**Brain proteome of adult sacs-knockout zebrafish (1 to 355 of 711)**

Whole brains were taken from adult zebrafish (Danio rerio) lacking functional sacs and analysed by label-free proteomics. The sacs gene encodes sacsin, a very large chaperone-related protein whose loss in humans causes autosomal recessive spastic ataxia of Charlevoix-Saguenay (ARSACS), a neurodegenerative disorder with prominent cerebellar involvement. These fish received no drug treatment.

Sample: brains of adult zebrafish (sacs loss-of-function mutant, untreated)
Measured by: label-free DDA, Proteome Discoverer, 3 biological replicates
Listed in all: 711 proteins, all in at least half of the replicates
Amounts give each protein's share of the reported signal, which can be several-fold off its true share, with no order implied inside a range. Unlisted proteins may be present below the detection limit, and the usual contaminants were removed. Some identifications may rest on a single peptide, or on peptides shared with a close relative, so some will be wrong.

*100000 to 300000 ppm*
{"gene": "zgc:112234", "name": "Histone H2B 1/2"}

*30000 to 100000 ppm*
{"gene": "actbb", "protein": "Actin, cytoplasmic 2"}
{"gene": "basp1", "protein": "Brain acid soluble protein 1 homolog"}
{"gene": "calm1a", "protein": "Calmodulin"}
{"gene": "h2ax", "protein": "Histone H2AX"}
{"gene": "marcksl1b", "protein": "MARCKS-related protein 1-B"}
{"gene": "snap25a", "protein": "Synaptosomal-associated protein 25-A"}
{"gene": "ywhaba", "protein": "14-3-3 protein beta/alpha-A"}
{"gene": "zgc:113984", "protein": "Histone H3.2"}

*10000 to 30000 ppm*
{"gene": "apoa1a", "name": "Apolipoprotein A-Ia"}
{"gene": "atp5if1b", "name": "ATPase inhibitor B, mitochondrial"}
{"gene": "cyc", "name": "Cytochrome c"}
{"gene": "epd", "name": "Ependymin"}
{"gene": "gfap", "name": "Glial fibrillary acidic protein"}
{"gene": "hbaa1", "name": "Hemoglobin subunit alpha"}
{"gene": "hspa8", "name": "Heat shock cognate 71 kDa protein"}
{"gene": "pvalb2", "name": "Parvalbumin-2"}
{"gene": "pvalb7", "name": "Parvalbumin-7"}

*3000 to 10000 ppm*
{"gene": "acat1", "name": "Acetyl-CoA acetyltransferase, mitochondrial"}
{"gene": "aldocb", "name": "Fructose-bisphosphate aldolase C-B"}
{"gene": "ba1", "name": "Hemoglobin subunit beta-1"}
{"gene": "cs", "name": "Citrate synthase, mitochondrial"}
{"gene": "gapdh-2", "name": "Glyceraldehyde-3-phosphate dehydrogenase 2"}
{"gene": "gnb1", "name": "Guanine nucleotide-binding protein G(I)/G(S)/G(T) subunit beta-1"}
{"gene": "h2az2a", "name": "Histone H2A.V"}
{"gene": "ldhba", "name": "L-lactate dehydrogenase B-A chain"}
{"gene": "letm1", "name": "Mitochondrial proton/calcium exchanger protein"}
{"gene": "lpcat2", "name": "Lysophosphatidylcholine acyltransferase 2"}
{"gene": "marcksl1a", "name": "MARCKS-related protein 1-A"}
{"gene": "mt-co2", "name": "Cytochrome c oxidase subunit 2"}
{"gene": "ncalda", "name": "Neurocalcin-delta A"}
{"gene": "ndufa4", "name": "Cytochrome c oxidase subunit NDUFA4"}
{"gene": "scg2b", "name": "Secretogranin-2b"}
{"gene": "snap25b", "name": "Synaptosomal-associated protein 25-B"}
{"gene": "sod1", "name": "Superoxide dismutase [Cu-Zn]"}
{"gene": "tpi1b", "name": "Triosephosphate isomerase B"}
{"gene": "vat1", "name": "Synaptic vesicle membrane protein VAT-1 homolog"}

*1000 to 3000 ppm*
{"gene": "aldh4a1", "description": "Delta-1-pyrroline-5-carboxylate dehydrogenase, mitochondrial"}
{"gene": "aldob", "description": "Fructose-bisphosphate aldolase B"}
{"gene": "aldoca", "description": "Fructose-bisphosphate aldolase C-A"}
{"gene": "anp32a", "description": "Acidic leucine-rich nuclear phosphoprotein 32 family member A"}
{"gene": "apoeb", "description": "Apolipoprotein Eb"}
{"gene": "atp6v0d1", "description": "V-type proton ATPase subunit d 1"}
{"gene": "atp6v1c1a", "description": "V-type proton ATPase subunit C 1-A"}
{"gene": "banf1", "description": "Barrier-to-autointegration factor"}
{"gene": "brk1", "description": "Probable protein BRICK1"}
{"gene": "camk2d1", "description": "Calcium/calmodulin-dependent protein kinase type II delta 1 chain"}
{"gene": "camk2d2", "description": "Calcium/calmodulin-dependent protein kinase type II delta 2 chain"}
{"gene": "cat", "description": "Catalase"}
{"gene": "cdh2", "description": "Cadherin-2"}
{"gene": "chchd6a", "description": "MICOS complex subunit mic25a"}
{"gene": "chmp6", "description": "Charged multivesicular body protein 6"}
{"gene": "cpt2", "description": "Carnitine O-palmitoyltransferase 2, mitochondrial"}
{"gene": "Ctnna2", "description": "Catenin alpha-2"}
{"gene": "dctn2", "description": "Dynactin subunit 2"}
{"gene": "dpysl3", "description": "Dihydropyrimidinase-related protein 3"}
{"gene": "dye", "description": "Nuclear pore complex protein Nup93"}
{"gene": "eef1a", "description": "Elongation factor 1-alpha"}
{"gene": "eef2b", "description": "Elongation factor 2b"}
{"gene": "eif5a", "description": "Eukaryotic translation initiation factor 5A-1"}
{"gene": "erh", "description": "Enhancer of rudimentary homolog"}
{"gene": "fabp10a", "description": "Fatty acid-binding protein 10-A, liver basic"}
{"gene": "fh", "description": "Fumarate hydratase, mitochondrial"}
{"gene": "gapdh", "description": "Glyceraldehyde-3-phosphate dehydrogenase"}
{"gene": "gja1", "description": "Gap junction alpha-1 protein"}
{"gene": "got2a", "description": "Aspartate aminotransferase, mitochondrial"}
{"gene": "h3f3a", "description": "Histone H3.3"}
{"gene": "hsp90ab1", "description": "Heat shock protein HSP 90-beta"}
{"gene": "krt18", "description": "Keratin, type I cytoskeletal 18"}
{"gene": "mao", "description": "Amine oxidase [flavin-containing]"}
{"gene": "mb", "description": "Myoglobin"}
{"gene": "opa1", "description": "Dynamin-like GTPase OPA1, mitochondrial"}
{"gene": "p33monox", "description": "Putative monooxygenase p33MONOX"}
{"gene": "pacsin1b", "description": "Protein kinase C and casein kinase substrate in neurons protein 1"}
{"gene": "parn", "description": "Poly(A)-specific ribonuclease PARN"}
{"gene": "plxna3", "description": "Plexin A3"}
{"gene": "prkcbb", "description": "Protein kinase C beta type"}
{"gene": "rhoaa", "description": "Rho-related GTP-binding protein RhoA-A"}
{"gene": "rps25", "description": "Small ribosomal subunit protein eS25"}
{"gene": "scg3", "description": "Secretogranin-3"}
{"gene": "sdha", "description": "Succinate dehydrogenase [ubiquinone] flavoprotein subunit, mitochondrial"}
{"gene": "sdhb", "description": "Succinate dehydrogenase [ubiquinone] iron-sulfur subunit, mitochondrial"}
{"gene": "timm10", "description": "Mitochondrial import inner membrane translocase subunit Tim10"}
{"gene": "tmem41ab", "description": "Transmembrane protein 41A-B"}
{"gene": "tmsb", "description": "Thymosin beta"}
{"gene": "tpt1", "description": "Translationally-controlled tumor protein homolog"}
{"gene": "ube2v2", "description": "Ubiquitin-conjugating enzyme E2 variant 2"}
{"gene": "vcp", "description": "Transitional endoplasmic reticulum ATPase"}
{"gene": "ywhabb", "description": "14-3-3 protein beta/alpha-B"}
{"gene": "ywhag1", "description": "14-3-3 protein gamma-1"}

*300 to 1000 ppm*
{"gene name": "abhd11", "description": "sn-1-specific diacylglycerol lipase ABHD11"}
{"gene name": "ak2", "description": "Adenylate kinase 2, mitochondrial"}
{"gene name": "alcama", "description": "CD166 antigen homolog A"}
{"gene name": "aldh9a1a", "description": "4-trimethylaminobutyraldehyde dehydrogenase A"}
{"gene name": "anp32e", "description": "Acidic leucine-rich nuclear phosphoprotein 32 family member E"}
{"gene name": "ap2m1b", "description": "AP-2 complex subunit mu-B"}
{"gene name": "atp5if1a", "description": "ATPase inhibitor A, mitochondrial"}
{"gene name": "cahz", "description": "Carbonic anhydrase"}
{"gene name": "calua", "description": "Calumenin-A"}
{"gene name": "camkv", "description": "CaM kinase-like vesicle-associated protein"}
{"gene name": "chmp3", "description": "Charged multivesicular body protein 3"}
{"gene name": "chmp4b", "description": "Charged multivesicular body protein 4b"}
{"gene name": "chmp4c", "description": "Charged multivesicular body protein 4c"}
{"gene name": "clasp2", "description": "CLIP-associating protein 2"}
{"gene name": "cntn1a", "description": "Contactin-1a"}
{"gene name": "coa3a", "description": "Cytochrome c oxidase assembly factor 3 homolog, mitochondrial"}
{"gene name": "coq8a", "description": "Atypical kinase COQ8A, mitochondrial"}
{"gene name": "ctnnb1", "description": "Catenin beta-1"}
{"gene name": "dap", "description": "Death-associated protein 1 homolog"}
{"gene name": "dnm1l", "description": "Dynamin-1-like protein"}
{"gene name": "edf1", "description": "Endothelial differentiation-related factor 1 homolog"}
{"gene name": "fam136a", "description": "Protein FAM136A"}
{"gene name": "flot2a", "description": "Flotillin-2a"}
{"gene name": "gatd3", "description": "Glutamine amidotransferase-like class 1 domain-containing protein 3, mitochondrial"}
{"gene name": "glrx3", "description": "Glutaredoxin 3"}
{"gene name": "glrx5", "description": "Glutaredoxin-related protein 5, mitochondrial"}
{"gene name": "gulp1", "description": "PTB domain-containing engulfment adapter protein 1"}
{"gene name": "hpx", "description": "Hemopexin"}
{"gene name": "hsdl2", "description": "Hydroxysteroid dehydrogenase-like protein 2"}
{"gene name": "ilf3", "description": "Interleukin enhancer-binding factor 3 homolog"}
{"gene name": "khdrbs2", "description": "KH domain-containing, RNA-binding, signal transduction-associated protein 2"}
{"gene name": "ldha", "description": "L-lactate dehydrogenase A chain"}
{"gene name": "maea", "description": "E3 ubiquitin-protein transferase MAEA"}
{"gene name": "micos13", "description": "MICOS complex subunit MIC13"}
{"gene name": "mt-cyb", "description": "Cytochrome b"}
{"gene name": "mtfr1l", "description": "Mitochondrial fission regulator 1-like"}
{"gene name": "mtpn", "description": "Myotrophin"}
{"gene name": "nadl1.1", "description": "Neural cell adhesion molecule L1.1"}
{"gene name": "nckap1", "description": "Nck-associated protein 1"}
{"gene name": "ndel1b", "description": "Nuclear distribution protein nudE-like 1-B"}
{"gene name": "ndrg2", "description": "Protein NDRG2"}
{"gene name": "nipsnap2", "description": "Protein NipSnap homolog 2"}
{"gene name": "nras", "description": "GTPase NRas"}
{"gene name": "nrxn1a", "description": "Neurexin-1a"}
{"gene name": "P0C8S0", "description": "Small membrane A-kinase anchor protein"}
{"gene name": "pfdn1", "description": "Prefoldin subunit 1"}
{"gene name": "ppp1r12a", "description": "Protein phosphatase 1 regulatory subunit 12A"}
{"gene name": "ppp1r7", "description": "Protein phosphatase 1 regulatory subunit 7"}
{"gene name": "ptges2", "description": "Prostaglandin E synthase 2"}
{"gene name": "ptmab", "description": "Prothymosin alpha-B"}
{"gene name": "rab13", "description": "Ras-related protein Rab-13"}
{"gene name": "ran", "description": "GTP-binding nuclear protein Ran"}
{"gene name": "rap1b", "description": "Ras-related protein Rap-1b"}
{"gene name": "rbm8a", "description": "RNA-binding protein 8A"}
{"gene name": "reep5", "description": "Receptor expression-enhancing protein 5"}
{"gene name": "retsat", "description": "All-trans-retinol 13,14-reductase"}
{"gene name": "rhot1a", "description": "Mitochondrial Rho GTPase 1-A"}
{"gene name": "rpl10a", "description": "Large ribosomal subunit protein uL1"}
{"gene name": "rps21", "description": "Small ribosomal subunit protein eS21"}
{"gene name": "rps28", "description": "Small ribosomal subunit protein eS28"}
{"gene name": "rps3a", "description": "Small ribosomal subunit protein eS1"}
{"gene name": "rpsa", "description": "Small ribosomal subunit protein uS2"}
{"gene name": "sars1", "description": "Serine--tRNA ligase, cytoplasmic"}
{"gene name": "Scg2a", "description": "Secretogranin-2a"}
{"gene name": "scgn", "description": "Secretagogin"}
{"gene name": "sdhaf2", "description": "Succinate dehydrogenase assembly factor 2, mitochondrial"}
{"gene name": "sept8b", "description": "Septin-8-B"}
{"gene name": "septin3", "description": "Neuronal-specific septin-3"}
{"gene name": "si:dkey-29f10.1", "description": "Protein C10"}
{"gene name": "slc17a6a", "description": "Vesicular glutamate transporter 2.2"}
{"gene name": "srsf1a", "description": "Serine/arginine-rich splicing factor 1A"}
{"gene name": "stm", "description": "Protein starmaker"}
{"gene name": "sumo3", "description": "Small ubiquitin-related modifier 3"}
{"gene name": "timm13", "description": "Mitochondrial import inner membrane translocase subunit Tim13"}
{"gene name": "timm8a", "description": "Mitochondrial import inner membrane translocase subunit Tim8 A"}
{"gene name": "timm9", "description": "Mitochondrial import inner membrane translocase subunit Tim9"}
{"gene name": "uba5", "description": "Ubiquitin-like modifier-activating enzyme 5"}
{"gene name": "yjefn3", "description": "YjeF N-terminal domain-containing 3"}
{"gene name": "zgc:110130", "description": "Mitochondrial fission factor homolog A"}
{"gene name": "znf346", "description": "Zinc finger protein 346"}

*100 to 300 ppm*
{"gene name": "acbd5a", "protein": "Acyl-CoA-binding domain-containing protein 5A"}
{"gene name": "acsf2", "protein": "Medium-chain acyl-CoA ligase ACSF2, mitochondrial"}
{"gene name": "actr2a", "protein": "Actin-related protein 2-A"}
{"gene name": "aldh8a1", "protein": "2-aminomuconic semialdehyde dehydrogenase"}
{"gene name": "arl3", "protein": "ADP-ribosylation factor-like protein 3"}
{"gene name": "atad1b", "protein": "Outer mitochondrial transmembrane helix translocase"}
{"gene name": "atat1", "protein": "Alpha-tubulin N-acetyltransferase 1"}
{"gene name": "atg3", "protein": "Ubiquitin-like-conjugating enzyme ATG3"}
{"gene name": "atp6v1c1b", "protein": "V-type proton ATPase subunit C 1-B"}
{"gene name": "bcas2", "protein": "Pre-mRNA-splicing factor SPF27"}
{"gene name": "bhmt", "protein": "Betaine--homocysteine S-methyltransferase 1"}
{"gene name": "btf3l4", "protein": "Transcription factor BTF3 homolog 4"}
{"gene name": "calub", "protein": "Calumenin-B"}
{"gene name": "ccdc124", "protein": "Coiled-coil domain-containing protein 124"}
{"gene name": "ccdc79", "protein": "Telomere repeats-binding bouquet formation protein 1"}
{"gene name": "cd99l2", "protein": "CD99 antigen-like protein 2"}
{"gene name": "cdv3", "protein": "Protein CDV3 homolog"}
{"gene name": "chchd4", "protein": "Mitochondrial intermembrane space import and assembly protein 40"}
{"gene name": "cisd2", "protein": "CDGSH iron-sulfur domain-containing protein 2"}
{"gene name": "clstn1", "protein": "Calsyntenin-1"}
{"gene name": "cmpk", "protein": "UMP-CMP kinase"}
{"gene name": "coq8b", "protein": "Atypical kinase COQ8B, mitochondrial"}
{"gene name": "crad", "protein": "Capping protein inhibiting regulator of actin dynamics"}
{"gene name": "creld2", "protein": "Cysteine-rich with EGF-like domain protein 2"}
{"gene name": "ddost", "protein": "Dolichyl-diphosphooligosaccharide--protein glycosyltransferase 48 kDa subunit"}
{"gene name": "ddrgk1", "protein": "DDRGK domain-containing protein 1"}
{"gene name": "dhtkd1", "protein": "2-oxoadipate dehydrogenase complex component E1"}
{"gene name": "dixdc1a", "protein": "Dixin-A"}
{"gene name": "dlg1l", "protein": "Discs large homolog 1-like protein"}
{"gene name": "dlg4", "protein": "Disks large homolog 4"}
{"gene name": "dnaaf19", "protein": "Dynein axonemal assembly factor 19"}
{"gene name": "eef1g", "protein": "Elongation factor 1-gamma"}
{"gene name": "eif3a", "protein": "Eukaryotic translation initiation factor 3 subunit A"}
{"gene name": "eif3g", "protein": "Eukaryotic translation initiation factor 3 subunit G"}
{"gene name": "elavl4", "protein": "ELAV-like protein 4"}
{"gene name": "ensa", "protein": "Alpha-endosulfine"}
{"gene name": "fabp1b.1", "protein": "Fatty acid binding protein 1-B.1"}
{"gene name": "fam162b", "protein": "Protein FAM162B"}
{"gene name": "fynb", "protein": "Tyrosine-protein kinase fynb"}
{"gene name": "gar1", "protein": "H/ACA ribonucleoprotein complex subunit 1"}
{"gene name": "get3", "protein": "ATPase GET3"}
{"gene name": "gfm1", "protein": "Elongation factor G, mitochondrial"}
{"gene name": "gid8b", "protein": "Glucose-induced degradation protein 8-B homolog"}
{"gene name": "gltp", "protein": "Glycolipid transfer protein"}
{"gene name": "glyr1", "protein": "Cytokine-like nuclear factor N-PAC"}
{"gene name": "gnb2l1", "protein": "Small ribosomal subunit protein RACK1"}
{"gene name": "golga2", "protein": "Golgin subfamily A member 2"}
{"gene name": "grid2", "protein": "Glutamate receptor ionotropic, delta-2"}
{"gene name": "hexim1", "protein": "Protein HEXIM1"}
{"gene name": "hmgcll1", "protein": "3-hydroxy-3-methylglutaryl-CoA lyase, cytoplasmic"}
{"gene name": "hsp90a.1", "protein": "Heat shock protein HSP 90-alpha 1"}
{"gene name": "hyou1", "protein": "Hypoxia up-regulated protein 1"}
{"gene name": "ilf2", "protein": "Interleukin enhancer-binding factor 2 homolog"}
{"gene name": "irf2bp1", "protein": "Interferon regulatory factor 2-binding protein 1"}
{"gene name": "kmo", "protein": "Kynurenine 3-monooxygenase"}
{"gene name": "lamc1", "protein": "Laminin subunit gamma-1"}
{"gene name": "ldhbb", "protein": "L-lactate dehydrogenase B-B chain"}
{"gene name": "lrrc57", "protein": "Leucine-rich repeat-containing protein 57"}
{"gene name": "lyrm5a", "protein": "LYR motif-containing protein 5A"}
{"gene name": "lzic", "protein": "Protein LZIC"}
{"gene name": "mcu", "protein": "Calcium uniporter protein, mitochondrial"}
{"gene name": "mical3a", "protein": "Protein-methionine sulfoxide oxidase mical3a"}
{"gene name": "mix23", "protein": "Protein MIX23"}
{"gene name": "mt-atp8", "protein": "ATP synthase F(0) complex subunit 8"}
{"gene name": "mturn", "protein": "Maturin"}
{"gene name": "naca", "protein": "Nascent polypeptide-associated complex subunit alpha"}
{"gene name": "ncaldb", "protein": "Neurocalcin-delta B"}
{"gene name": "nrp1a", "protein": "Neuropilin-1a"}
{"gene name": "nrxn3a", "protein": "Neurexin-3a"}
{"gene name": "ola1", "protein": "Obg-like ATPase 1"}
{"gene name": "otomp", "protein": "Otolith matrix protein 1"}
{"gene name": "pabpc1a", "protein": "Polyadenylate-binding protein 1A"}
{"gene name": "park7", "protein": "Parkinson disease protein 7 homolog"}
{"gene name": "pcmt", "protein": "Protein-L-isoaspartate(D-aspartate) O-methyltransferase"}
{"gene name": "pgam5", "protein": "Serine/threonine-protein phosphatase PGAM5, mitochondrial"}
{"gene name": "phyhipl", "protein": "Phytanoyl-CoA hydroxylase-interacting protein-like"}
{"gene name": "plxna4", "protein": "Plexin-A4"}
{"gene name": "prxl2a", "protein": "Peroxiredoxin-like 2A"}
{"gene name": "psmd11a", "protein": "26S proteasome non-ATPase regulatory subunit 11A"}
{"gene name": "pspc1", "protein": "Paraspeckle component 1"}
{"gene name": "ptprf", "protein": "Receptor-type tyrosine-protein phosphatase F"}
{"gene name": "puf60b", "protein": "Poly(U)-binding-splicing factor PUF60-B"}
{"gene name": "purb", "protein": "Transcriptional regulator protein Pur-beta"}
{"gene name": "qki2", "protein": "Protein quaking-B"}
{"gene name": "rab4a", "protein": "Ras-related protein Rab-4A"}
{"gene name": "rabl3", "protein": "Rab-like protein 3"}
{"gene name": "rbmx", "protein": "RNA-binding motif protein, X chromosome"}
{"gene name": "rhot2", "protein": "Mitochondrial Rho GTPase 2"}
{"gene name": "rpl13", "protein": "Large ribosomal subunit protein eL13"}
{"gene name": "rpl19", "protein": "Large ribosomal subunit protein eL19"}
{"gene name": "rpl23", "protein": "Large ribosomal subunit protein uL14"}
{"gene name": "rpl24", "protein": "Large ribosomal subunit protein eL24"}
{"gene name": "rpl27", "protein": "Large ribosomal subunit protein eL27"}
{"gene name": "rpl34", "protein": "Large ribosomal subunit protein eL34"}
{"gene name": "rpl35", "protein": "Large ribosomal subunit protein uL29"}
{"gene name": "rpl36", "protein": "Large ribosomal subunit protein eL36"}
{"gene name": "rpl8", "protein": "Large ribosomal subunit protein uL2"}
{"gene name": "rplp0", "protein": "Large ribosomal subunit protein uL10"}
{"gene name": "rps15a", "protein": "Small ribosomal subunit protein uS8"}
{"gene name": "rps18", "protein": "Small ribosomal subunit protein uS13"}
{"gene name": "rps4x", "protein": "Small ribosomal subunit protein eS4"}
{"gene name": "rps8", "protein": "Small ribosomal subunit protein eS8"}
{"gene name": "rpz", "protein": "Protein rapunzel"}
{"gene name": "rtn4ip1", "protein": "NAD(P)H oxidoreductase RTN4IP1, mitochondrial"}
{"gene name": "rtraf", "protein": "RNA transcription, translation and transport factor protein"}
{"gene name": "sacm1la", "protein": "Phosphatidylinositol-3-phosphatase SAC1-A"}
{"gene name": "samm50a", "protein": "Sorting and assembly machinery component 50 homolog A"}
{"gene name": "samm50b", "protein": "Sorting and assembly machinery component 50 homolog B"}
{"gene name": "scamp5", "protein": "Secretory carrier-associated membrane protein 5"}
{"gene name": "sdf4", "protein": "45 kDa calcium-binding protein"}
{"gene name": "sdhaf3", "protein": "Succinate dehydrogenase assembly factor 3, mitochondrial"}
{"gene name": "sec22bb", "protein": "Vesicle-trafficking protein SEC22b-B"}
{"gene name": "sfxn4", "protein": "Sideroflexin-4"}
{"gene name": "slc17a6b", "protein": "Vesicular glutamate transporter 2.1"}
{"gene name": "slc25a24", "protein": "Mitochondrial adenyl nucleotide antiporter SLC25A24"}
{"gene name": "spag7", "protein": "Sperm-associated antigen 7 homolog"}
{"gene name": "spata18", "protein": "Mitochondria-eating protein"}
{"gene name": "ssbp1", "protein": "Single-stranded DNA-binding protein, mitochondrial"}
{"gene name": "tmem65", "protein": "Transmembrane protein 65"}
{"gene name": "tollip", "protein": "Toll-interacting protein"}
{"gene name": "tomm20b", "protein": "Mitochondrial import receptor subunit TOM20 homolog B"}
{"gene name": "tpi1a", "protein": "Triosephosphate isomerase A"}
{"gene name": "trh", "protein": "Pro-thyrotropin-releasing hormone"}
{"gene name": "trnt1", "protein": "CCA tRNA nucleotidyltransferase 1, mitochondrial"}
{"gene name": "ttc19", "protein": "Tetratricopeptide repeat protein 19, mitochondrial"}
{"gene name": "ttyh3b", "protein": "Protein tweety homolog 3"}
{"gene name": "txndc17", "protein": "Thioredoxin domain-containing protein 17"}
{"gene name": "ubl4a", "protein": "Ubiquitin-like protein 4A"}
{"gene name": "ubxn1", "protein": "UBX domain-containing protein 1"}
{"gene name": "ufm1", "protein": "Ubiquitin-fold modifier 1"}
{"gene name": "uox", "protein": "Uricase"}
{"gene name": "uqcc2", "protein": "Ubiquinol-cytochrome-c reductase complex assembly factor 2"}
{"gene name": "uqcc3", "protein": "Ubiquinol-cytochrome-c reductase complex assembly factor 3"}
{"gene name": "wu:fa18f11", "protein": "Uncharacterized protein C1orf198 homolog"}
{"gene name": "yars1", "protein": "Tyrosine--tRNA ligase, cytoplasmic"}
{"gene name": "ybx1", "protein": "Y-box-binding protein 1"}
{"gene name": "ykt6", "protein": "Synaptobrevin homolog YKT6"}
{"gene name": "zgc:66022", "protein": "Mitochondrial fission factor homolog B"}

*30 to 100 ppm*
{"gene name": "ada", "protein": "Adenosine deaminase"}
{"gene name": "coro1ca", "protein": "Coronin-1C-A"}
{"gene name": "dlg2", "protein": "Disks large homolog 2"}
{"gene name": "dtnbp1a", "protein": "Dysbindin-A"}
{"gene name": "eif3ja", "protein": "Eukaryotic translation initiation factor 3 subunit J-A"}
{"gene name": "eif4a3", "protein": "Eukaryotic initiation factor 4A-III"}
{"gene name": "enpp6", "protein": "Glycerophosphocholine cholinephosphodiesterase ENPP6"}
{"gene name": "eny2", "protein": "Transcription and mRNA export factor ENY2"}
{"gene name": "fuom", "protein": "Fucose mutarotase"}
{"gene name": "gnb5a", "protein": "Guanine nucleotide-binding protein subunit beta-5a"}
{"gene name": "gpd1l", "protein": "Glycerol-3-phosphate dehydrogenase 1-like protein"}
{"gene name": "hpd", "protein": "4-hydroxyphenylpyruvate dioxygenase"}
{"gene name": "isoc2", "protein": "Isochorismatase domain-containing protein 2"}
{"gene name": "LYRM7", "protein": "Complex III assembly factor LYRM7"}
{"gene name": "lysmd2", "protein": "LysM and putative peptidoglycan-binding domain-containing protein 2"}
{"gene name": "mrpl41", "protein": "Large ribosomal subunit protein mL41"}
{"gene name": "msrb2", "protein": "Methionine-R-sulfoxide reductase B2, mitochondrial"}
{"gene name": "mvp", "protein": "Major vault protein"}
{"gene name": "nadl1.2", "protein": "Neural cell adhesion molecule L1.2"}
{"gene name": "nhp2", "protein": "H/ACA ribonucleoprotein complex subunit 2-like protein"}
{"gene name": "opa3", "protein": "Optic atrophy 3 protein homolog"}
{"gene name": "prkra", "protein": "Interferon-inducible double-stranded RNA-dependent protein kinase activator A homolog"}
{"gene name": "psmb1", "protein": "Proteasome subunit beta type-1"}
{"gene name": "rbbp4", "protein": "Histone-binding protein RBBP4"}
{"gene name": "rgn", "protein": "Regucalcin"}
{"gene name": "rogdi", "protein": "Protein rogdi homolog"}
{"gene name": "rpl18a", "protein": "Large ribosomal subunit protein eL20"}
{"gene name": "rps7", "protein": "Small ribosomal subunit protein eS7"}
{"gene name": "scrn2", "protein": "Secernin-2"}
{"gene name": "Selenom", "protein": "Selenoprotein M"}
{"gene name": "slc12a2", "protein": "Solute carrier family 12 member 2"}
{"gene name": "slc25a1b", "protein": "Tricarboxylate transport protein B, mitochondrial"}
{"gene name": "slc30a9", "protein": "Proton-coupled zinc antiporter SLC30A9, mitochondrial"}
{"gene name": "snd1", "protein": "Staphylococcal nuclease domain-containing protein 1"}
{"gene name": "snrpc", "protein": "U1 small nuclear ribonucleoprotein C"}
{"gene name": "stxbp5l", "protein": "Syntaxin-binding protein 5-like"}
{"gene name": "sult6b1", "protein": "Sulfotransferase 6B1"}
{"gene name": "sumo1", "protein": "Small ubiquitin-related modifier 1"}
{"gene name": "tamm41", "protein": "Phosphatidate cytidylyltransferase, mitochondrial"}
{"gene name": "tma7", "protein": "Translation machinery-associated protein 7"}
{"gene name": "tssc4", "protein": "U5 small nuclear ribonucleoprotein TSSC4"}
{"gene name": "ube2ib", "protein": "SUMO-conjugating enzyme UBC9-B"}
{"gene name": "washc1", "protein": "WASH complex subunit 1"}
{"gene name": "wdr11", "protein": "WD repeat-containing protein 11"}
{"gene name": "zc2hc1a", "protein": "Zinc finger C2HC domain-containing protein 1A"}
{"gene name": "zdhhc20a", "protein": "Palmitoyltransferase ZDHHC20-A"}
{"gene name": "zgc:77058", "protein": "UPF0461 protein C5orf24 homolog"}

Besides histones, the top of the list is rich in neuronal growth-cone and synaptic proteins such as BASP1, SNAP-25A, MARCKS-related protein and calmodulin, together with the astrocyte marker GFAP and ependymin, a glycoprotein abundant in fish brain and cerebrospinal fluid. Hemoglobin subunits and apolipoprotein A-I reflect blood retained in the dissected tissue.